# Metabolic enzyme levels in hTERT/SV40-immortalized versus parental human TIG-3 fibroblasts (targeted MRM)

TIG-3 are normal human diploid lung fibroblasts. Here they were immortalized by expressing telomerase reverse transcriptase (hTERT) together with the SV40 large and small T antigens, which inactivate p53, RB and PP2A, and compared with the parental cells. Metabolic enzymes were measured by targeted multiple reaction monitoring, using heavy-isotope-labelled recombinant protein standards as internal references.

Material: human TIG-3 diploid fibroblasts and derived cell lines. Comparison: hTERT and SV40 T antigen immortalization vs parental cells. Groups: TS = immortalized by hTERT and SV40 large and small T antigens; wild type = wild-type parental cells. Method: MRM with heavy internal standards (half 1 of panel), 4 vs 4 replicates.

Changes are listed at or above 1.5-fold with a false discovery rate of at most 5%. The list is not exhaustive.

Of 22 proteins tested, 2 were higher and 3 lower in “TS” than in “wild type”.

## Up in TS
gene	accession	fold change	same direction in
HPRT1	P00492	2.2-fold	4/4
DHCR24	Q15392	2.1-fold	4/4

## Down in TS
gene	accession	fold change	same direction in
AK5	Q9Y6K8	3.4-fold	4/4
GLS	O94925	2.1-fold	4/4
ASNS	P08243	1.6-fold	4/4

Among the enzymes that rise are the purine salvage enzyme HPRT1 and the cholesterol biosynthesis enzyme DHCR24. Among those that fall are AK5, glutaminase (GLS) and asparagine synthetase (ASNS). Only a predefined panel of metabolic enzymes was measured, so the list is short and not a proteome-wide survey.